## SLC6A4 (Sodium-dependent serotonin transporter) in Homo sapiens

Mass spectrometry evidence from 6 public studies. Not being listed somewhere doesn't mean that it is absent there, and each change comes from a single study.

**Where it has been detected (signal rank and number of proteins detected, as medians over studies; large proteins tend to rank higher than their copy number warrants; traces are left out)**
• pheochromocytoma cells; #1700 of 3600 (1 study)
• platelets; #2000 of 3800 (2 studies, 1900 to 2200)
• jejunal enterocytes; #3900 of 6200 (1 study)
• peripheral blood mononuclear cells; #4000 of 6600 (1 study)

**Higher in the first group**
• day 7 of differentiation vs day 0 iPSCs, in human Ff-I01 iPSCs differentiated into hepatocyte-like cells in 2D culture: 2.8-fold (n=3)
• day 9 of differentiation vs day 0 iPSCs, in human Ff-I01 iPSCs differentiated into hepatocyte-like cells in 2D culture: 25-fold (n=3)
• day 11 of differentiation vs day 0 iPSCs, in human Ff-I01 iPSCs differentiated into hepatocyte-like cells in 2D culture: 26-fold (n=3)
• day 13 of differentiation vs day 0 iPSCs, in human Ff-I01 iPSCs differentiated into hepatocyte-like cells in 2D culture: 10-fold (n=3)